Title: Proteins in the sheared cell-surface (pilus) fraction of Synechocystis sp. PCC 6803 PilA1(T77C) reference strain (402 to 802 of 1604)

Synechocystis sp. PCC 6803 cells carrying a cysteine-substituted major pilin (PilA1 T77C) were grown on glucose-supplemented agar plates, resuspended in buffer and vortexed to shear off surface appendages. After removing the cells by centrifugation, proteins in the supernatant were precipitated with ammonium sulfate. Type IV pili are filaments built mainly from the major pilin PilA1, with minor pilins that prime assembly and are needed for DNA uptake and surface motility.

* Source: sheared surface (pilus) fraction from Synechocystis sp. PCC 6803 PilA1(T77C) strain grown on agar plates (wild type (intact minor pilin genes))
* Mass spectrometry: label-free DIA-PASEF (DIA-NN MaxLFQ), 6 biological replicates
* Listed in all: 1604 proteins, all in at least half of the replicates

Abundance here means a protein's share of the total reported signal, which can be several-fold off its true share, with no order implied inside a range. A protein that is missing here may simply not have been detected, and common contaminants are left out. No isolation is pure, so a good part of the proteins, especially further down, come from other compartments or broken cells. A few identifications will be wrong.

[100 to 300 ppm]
gene_or_accession	protein_name
acnB	Aconitate hydratase B
acpP	Acyl carrier protein
acsA	Acetyl-coenzyme A synthetase
adk2	Adenylate kinase 2
argF	Ornithine carbamoyltransferase
argH	Argininosuccinate lyase
aroB	3-dehydroquinate synthase
aspS	Aspartate--tRNA(Asp/Asn) ligase
atpF	ATP synthase subunit b
atpF2	ATP synthase subunit b'
atpH	ATP synthase subunit delta
bioU	(S)-8-amino-7-oxononanoate synthase BioU
carA	Carbamoyl phosphate synthase small chain
ccmL	Carboxysome shell vertex protein CcmL
chlI	Magnesium-chelatase subunit ChlI
chr1_114476	
chr1_143957	
chr1_157119	
chr1_236975	
chr1_286222	
chr1_9090	
clpB1	Chaperone protein ClpB 1
clpB2	Chaperone protein ClpB 2
clpP1	ATP-dependent Clp protease proteolytic subunit 1
comB	Probable 2-phosphosulfolactate phosphatase
cpcL	Photosystem I-associated linker protein CpcL
cpcS2	Chromophore lyase CpcS/CpeS 2
cphB	Cyanophycinase
crtQ	Zeta-carotene desaturase
cysC	Probable adenylyl-sulfate kinase
cysK	Cysteine synthase
dapA	4-hydroxy-tetrahydrodipicolinate synthase
dapB	4-hydroxy-tetrahydrodipicolinate reductase
dapF	Diaminopimelate epimerase
dfa1	Diflavin flavoprotein A 1
dnaJ1	Chaperone protein DnaJ 1
dnaN	Beta sliding clamp
fabF	3-oxoacyl-[acyl-carrier-protein] synthase 2
ffh	Signal recognition particle protein
folD	Bifunctional protein FolD
folE	GTP cyclohydrolase 1
frmA	S-(hydroxymethyl)glutathione dehydrogenase
ftrC	Ferredoxin-thioredoxin reductase, catalytic chain
ftsH2	ATP-dependent zinc metalloprotease FtsH 2
ftsH3	ATP-dependent zinc metalloprotease FtsH 3
ftsH4	ATP-dependent zinc metalloprotease FtsH 4
fusB	Elongation factor G 2
gabD	Probable succinate-semialdehyde dehydrogenase [NADP(+)]
gatC	Glutamyl-tRNA(Gln) amidotransferase subunit C
glgA1	Glycogen synthase 1
glgA2	Probable glycogen synthase 2
glk	Glucokinase
glmS	Glutamine--fructose-6-phosphate aminotransferase [isomerizing]
gltA	Citrate synthase
gltX	Glutamate--tRNA ligase
gpx1	Hydroperoxy fatty acid reductase gpx1
guaA	GMP synthase [glutamine-hydrolyzing]
gyrA	DNA gyrase subunit A
hisC	Histidinol-phosphate aminotransferase
hisD	Histidinol dehydrogenase
hisG	ATP phosphoribosyltransferase
hisZ	ATP phosphoribosyltransferase regulatory subunit
ileS	Isoleucine--tRNA ligase
ilvH	Acetolactate synthase small subunit
infC	Translation initiation factor IF-3
isiA	Iron stress-induced chlorophyll-binding protein
ispF	2-C-methyl-D-erythritol 2,4-cyclodiphosphate synthase
leuA	2-isopropylmalate synthase
leuB	3-isopropylmalate dehydrogenase
leuD	3-isopropylmalate dehydratase small subunit
leuS	Leucine--tRNA ligase
lpxA	Acyl-[acyl-carrier-protein]--UDP-N-acetylglucosamine O-acyltransferase
minD	Septum site-determining protein MinD
minE	Putative cell division topological specificity factor
msrA1	Peptide methionine sulfoxide reductase MsrA 1
mtnA	Methylthioribose-1-phosphate isomerase
mtnP	S-methyl-5'-thioadenosine phosphorylase
murE	UDP-N-acetylmuramoyl-L-alanyl-D-glutamate--2,6-diaminopimelate ligase
ndhH	NAD(P)H-quinone oxidoreductase subunit H
ndhK1	NAD(P)H-quinone oxidoreductase subunit K 1
nusB	Transcription antitermination protein NusB
pbsA1	Heme oxygenase 1
petA	Cytochrome f
petC2	Cytochrome b6-f complex iron-sulfur subunit 2
phaA	Acetyl-CoA acetyltransferase
pheT	Phenylalanine--tRNA ligase beta subunit
ppa	Inorganic pyrophosphatase
ppk	Polyphosphate kinase
ppsA	Phosphoenolpyruvate synthase
prfA	Peptide chain release factor 1
proC	Pyrroline-5-carboxylate reductase
prs	Ribose-phosphate pyrophosphokinase
psbE	Cytochrome b559 subunit alpha
psbP	CyanoP
psbQ	CyanoQ
pstB2	Phosphate import ATP-binding protein PstB 2
purA	Adenylosuccinate synthetase
purD	Phosphoribosylamine--glycine ligase
purK	N5-carboxyaminoimidazole ribonucleotide synthase
purL	Phosphoribosylformylglycinamidine synthase subunit PurL
purM	Phosphoribosylformylglycinamidine cyclo-ligase
purQ	Phosphoribosylformylglycinamidine synthase subunit PurQ
pyk1	Pyruvate kinase 1
pyk2	Pyruvate kinase 2
pyrE	Orotate phosphoribosyltransferase
pyrH	Uridylate kinase
pyrR	Bifunctional protein PyrR
rbfA	Ribosome-binding factor A
recA	Protein RecA
rnj	Ribonuclease J
rplF	Large ribosomal subunit protein uL6
rplJ	Large ribosomal subunit protein uL10
rplT	Large ribosomal subunit protein bL20
rplU	Large ribosomal subunit protein bL21
rplW	Large ribosomal subunit protein uL23
rpmI	Large ribosomal subunit protein bL35
rpsF	Small ribosomal subunit protein bS6
rpsN	Small ribosomal subunit protein uS14
secA	Protein translocase subunit SecA
sir	Sulfite reductase [ferredoxin]
sll0006	
sll0016	
sll0041	Putative methyl-accepting chemotaxis protein sll0041
sll0048	Sll0048 protein
sll0103	Uncharacterized protein sll0103
sll0148	Sll0148 protein
sll0185	Sll0185 protein
sll0245	
sll0350	Sll0350 protein
sll0361	Sll0361 protein
sll0374	
sll0394	Sll0394 protein
sll0400	Uncharacterized protein sll0400
sll0414	Sll0414 protein
sll0422	Isoaspartyl peptidase/L-asparaginase
sll0524	Sll0524 protein
sll0630	Sll0630 protein
sll0702	Sll0702 protein
sll0712	
sll0735	Sll0735 protein
sll0755	Putative peroxiredoxin sll0755
sll0756	Sll0756 protein
sll0854	Sll0854 protein
sll0872	Sll0872 protein
sll0931	Sll0931 protein
sll0944	Uncharacterized protein sll0944
sll0982	Uncharacterized thylakoid-associated protein sll0982
sll1027	
sll1033	Sll1033 protein
sll1049	Sll1049 protein
sll1053	Sll1053 protein
sll1104	
sll1118	UPF0145 protein sll118
sll1142	Sll1142 protein
sll1181	
sll1182	
sll1212	
sll1218	
sll1226	
sll1305	Sll1305 protein
sll1315	Sll1315 protein
sll1343	
sll1378	Sll1378 protein
sll1409	
sll1426	Sll1426 protein
sll1461	Sll1461 protein
sll1533	
sll1536	
sll1537	Sll1537 protein
sll1545	
sll1561	
sll1568	Fibrillin
sll1581	
sll1583	
sll1618	Sll1618 protein
sll1636	
sll1641	
sll1656	Sll1656 protein
sll1665	Sll1665 protein
sll1682	Alanine dehydrogenase
sll1688	
sll1709	
sll1771	Sll1771 protein
sll1773	Putative quercetin 2,3-dioxygenase sll1773
sll1775	Sll1775 protein
sll1825	Aklaviketone reductase
sll1885	Sll1885 protein
sll1886	Sll1886 protein
sll1940	Sll1940 protein
sll1979	Sll1979 protein
sll1981	
sll6055	Sll6055 protein
sll7087	CRISPR type III-associated protein domain-containing protein
slr0039	Uncharacterized protein slr0039
slr0049	Carboxyaminopropylagmatine dehydrogenase
slr0073	Sensory transduction histidine kinase
slr0075	Probable ATP-dependent transporter slr0075
slr0144	Slr0144 protein
slr0148	Ferredoxin
slr0149	Slr0149 protein
slr0237	
slr0333	Slr0333 protein
slr0376	Slr0376 protein
slr0380	Slr0380 protein
slr0398	Slr0398 protein
slr0408	Slr0408 protein
slr0435	
slr0455	Slr0455 protein
slr0516	Uncharacterized protein slr0516
slr0559	
slr0565	Slr0565 protein
slr0605	Slr0605 protein
slr0606	Slr0606 protein
slr0624	UDP-N-acetylglucosamine 2-epimerase (non-hydrolyzing)
slr0645	Slr0645 protein
slr0646	
slr0650	Slr0650 protein
slr0657	
slr0743	
slr0804	
slr0878	Slr0878 protein
slr0891	
slr0984	
slr0990	Slr0990 protein
slr1034	Thylakoid-associated single-stranded DNA-binding protein slr1034
slr1042	CheY subfamily
slr1053	Slr1053 protein
slr1103	Slr1103 protein
slr1116	Slr1116 protein
slr1124	
slr1140	3-amino-5-hydroxybenzoic acid synthase
slr1161	Slr1161 protein
slr1166	Slr1166 protein
slr1196	Slr1196 protein
slr1220	Slr1220 protein
slr1223	Epimerase family protein slr1223
slr1234	Uncharacterized HIT-like protein slr1234
slr1260	Slr1260 protein
slr1274	
slr1299	UDP-glucose 6-dehydrogenase
slr1300	Uncharacterized protein slr1300
slr1301	Slr1301 protein
slr1322	Metalloprotease slr1322
slr1338	Slr1338 protein
slr1385	Slr1385 protein
slr1391	Slr1391 protein
slr1438	Slr1438 protein
slr1535	Slr1535 protein
slr1540	UDP-glucose 4-epimerase
slr1541	Slr1541 protein
slr1576	Slr1576 protein
slr1590	Slr1590 protein
slr1628	Slr1628 protein
slr1666	
slr1681	Slr1681 protein
slr1780	Ycf54-like protein
slr1784	
slr1796	Thylakoid membrane protein slr1796
slr1828	
slr1847	Nucleoid-associated protein slr1847
slr1869	Slr1869 protein
slr1909	NarL subfamily
slr1934	
slr1971	Slr1971 protein
slr2000	Slr2000 protein
slr2018	Slr2018 protein
slr2032	
slr2046	Fat protein
slr2070	Slr2070 protein
slr7012	Slr7012 protein
ssl2781	Ssl2781 protein
ssl3044	Hydrogenase component
ssl3451	Ssl3451 protein
ssr1528	Ssr1528 protein
ssr1698	Ssr1698 protein
thiC	Phosphomethylpyrimidine synthase
thiE	Thiamine-phosphate synthase
thrC	Threonine synthase
thrS	Threonine--tRNA ligase
topA	DNA topoisomerase 1
trpB	Tryptophan synthase beta chain
trpC	Indole-3-glycerol phosphate synthase
trpS	Tryptophan--tRNA ligase
ureC	Urease subunit alpha
zam	Acetazolamide conferring resistance protein zam

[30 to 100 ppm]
id	name
ackA	Acetate kinase
argB	Acetylglutamate kinase
argZ	Bifunctional arginine dihydrolase/ornithine cyclodeaminase ArgZ
bfrB	Bacterioferritin BfrB
chlM	Magnesium-protoporphyrin O-methyltransferase
clpP2	ATP-dependent Clp protease proteolytic subunit 2
def	Peptide deformylase
der	GTPase Der
dnaK1	Chaperone protein dnaK1
dtd3	D-aminoacyl-tRNA deacylase
dxr	1-deoxy-D-xylulose 5-phosphate reductoisomerase
fabD	Malonyl CoA-acyl carrier protein transacylase
fabZ	3-hydroxyacyl-[acyl-carrier-protein] dehydratase FabZ
ggpS	Glucosylglycerol-phosphate synthase
glgB	1,4-alpha-glucan branching enzyme GlgB
glyS	Glycine--tRNA ligase beta subunit
gshB	Glutathione synthetase
gyrB	DNA gyrase subunit B
hom	Homoserine dehydrogenase
htrA	Putative serine protease HtrA
infA	Translation initiation factor IF-1
infB	Translation initiation factor IF-2
ispG	4-hydroxy-3-methylbut-2-en-1-yl diphosphate synthase (ferredoxin)
lepB2	Probable signal peptidase I-2
leuC	3-isopropylmalate dehydratase large subunit
metG	Methionine--tRNA ligase
ndhI	NAD(P)H-quinone oxidoreductase subunit I
ndhO	NAD(P)H-quinone oxidoreductase subunit O
nifJ	Putative pyruvate-flavodoxin oxidoreductase
nrtC	Nitrate import ATP-binding protein NrtC
pcyA	Phycocyanobilin:ferredoxin oxidoreductase
pdxH	Pyridoxine/pyridoxamine 5'-phosphate oxidase
pheS	Phenylalanine--tRNA ligase alpha subunit
plsX	Phosphate acyltransferase
proA2	Gamma-glutamyl phosphate reductase 2
proS	Proline--tRNA ligase
psbA2	Photosystem II protein D1 2
purC	Phosphoribosylaminoimidazole-succinocarboxamide synthase
rbcR	Probable RuBisCO transcriptional regulator
rre1	Response regulator Rre1
sepF	Cell division protein SepF
serS	Serine--tRNA ligase
sigA	RNA polymerase sigma factor SigA
sll0038	PatA subfamily
sll0039	CheY subfamily
sll0064	Sll0064 protein
sll0222	
sll0236	Sll0236 protein
sll0272	Sll0272 protein
sll0335	Uncharacterized protein sll0335
sll0413	Sll0413 protein
sll0487	Sll0487 protein
sll0553	Sll0553 protein
sll0596	Sll0596 protein
sll0601	Deaminated glutathione amidase
sll0740	Sll0740 protein
sll0887	Sll0887 protein
sll0921	NarL subfamily
sll0943	Sll0943 protein
sll0995	Sll0995 protein
sll1186	Sll1186 protein
sll1223	
sll1292	CheY subfamily
sll1390	Sll1390 protein
sll1530	Sll1530 protein
sll1570	Sll1570 protein
sll1663	Sll1663 protein
sll1693	Sll1693 protein
sll1757	Sll1757 protein
sll2002	Sll2002 protein
sll5080	Non-heme chloroperoxidase
slr0063	
slr0064	Putative RNA methyltransferase slr0064
slr0172	
slr0315	Slr0315 protein
slr0319	
slr0338	Slr0338 protein
slr0374	Uncharacterized AAA domain-containing protein ycf46
slr0619	Slr0619 protein
slr0739	
slr0809	
slr0825	Slr0825 protein
slr0835	
slr0863	Metalloprotease slr0863
slr0971	Slr0971 protein
slr0989	Probable transcriptional regulatory protein slr0989
slr0993	
slr1024	Slr1024 protein
slr1044	
slr1097	Slr1097 protein
slr1207	Slr1207 protein
slr1233	
slr1272	Slr1272 protein
slr1276	Slr1276 protein
slr1319	
slr1334	Slr1334 protein
slr1342	Slr1342 protein
slr1431	Slr1431 protein
slr1490	
slr1519	
slr1612	Slr1612 protein
slr1615	
slr1616	Slr1616 protein
slr1617	Slr1617 protein
slr1658	Slr1658 protein
slr1661	Slr1661 protein
slr1930	Slr1930 protein
slr1949	Thylakoid membrane protein slr1949
slr2016	Slr2016 protein
slr2072	
slr5126	Uncharacterized protein
spkC	Serine/threonine-protein kinase C
ssl1377	
ssr3402	Uncharacterized protein ssr3402
thyX	Flavin-dependent thymidylate synthase
ureA	Urease subunit gamma